== rplD, Large ribosomal subunit protein uL4, Pseudomonas aeruginosa [Q9HWD6] ==

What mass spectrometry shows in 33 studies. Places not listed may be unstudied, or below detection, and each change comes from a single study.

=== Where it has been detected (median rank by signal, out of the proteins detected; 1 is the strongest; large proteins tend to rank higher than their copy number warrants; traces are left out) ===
- cultured cells (Pseudomonas aeruginosa with Pseudomonas phage phiKZ) [no. 32 of 3000 (2 studies, 28 to 36)]
- intracellular in epithelial cells (Pseudomonas aeruginosa with Homo sapiens) [no. 45 of 4200 (1 study)]
- cultured cells [no. 81 of 2400 (23 studies, middle half 52 to 120)]
- cultured cells (Pseudomonas aeruginosa with Pseudomonas phage WCHPA-P1) [no. 280 of 3400 (1 study)]
- pellicle biofilm [no. 900 of 1800 (1 study)]

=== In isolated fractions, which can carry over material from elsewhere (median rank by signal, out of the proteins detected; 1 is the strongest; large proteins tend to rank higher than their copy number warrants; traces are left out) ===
- cultured cells, membranes [no. 54 of 2000 (2 studies, 46 to 61)]
- cultured cells, soluble fraction [no. 60 of 2200 (1 study)]
- cultured cells, polyphosphate granule-enriched pellet [no. 73 of 720 (1 study)]
- cultured cells, extracellular vesicles [no. 150 of 1500 (2 studies, 120 to 180)]
- cultured cells, culture medium [no. 96 of 440 (1 study)]
- cultured cells, cell surface [no. 220 of 930 (1 study)]

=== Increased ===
- oxaborole-resistant mutant 5 vs wild type [Pseudomonas aeruginosa cultured in LB medium to early stationary phase]: 1.5x (n=4)
- oxaborole-resistant mutant 7 vs wild type [Pseudomonas aeruginosa cultured in LB medium to early stationary phase]: 1.5x (n=4)
- oxaborole-resistant mutant 10 vs wild type [Pseudomonas aeruginosa cultured in LB medium to early stationary phase]: 2x (n=4)
- oxaborole-resistant mutant 11 vs wild type [Pseudomonas aeruginosa cultured in LB medium to early stationary phase]: 2.3x (n=4)
- nutrient-replete growth vs 48 h nitrogen starvation [Pseudomonas aeruginosa UCBPP-PA14 cells in MOPS minimal medium]: 4.1x (n=4)

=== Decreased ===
- SsoPox W263I lactonase vs inactive SsoPox 5A8 [Pseudomonas aeruginosa PA14 cultures]: 7.9x (n=4)
- SsoPox W263I plus GcL lactonases vs inactive SsoPox 5A8 [Pseudomonas aeruginosa PA14 cultures]: 6.6x (n=4)
- 6 h vs 1 h of growth [Pseudomonas aeruginosa PA14 liquid cultures]: 3.4x (n=4)
- 10 h vs 1 h of growth [Pseudomonas aeruginosa PA14 liquid cultures]: 3.6x (n=4)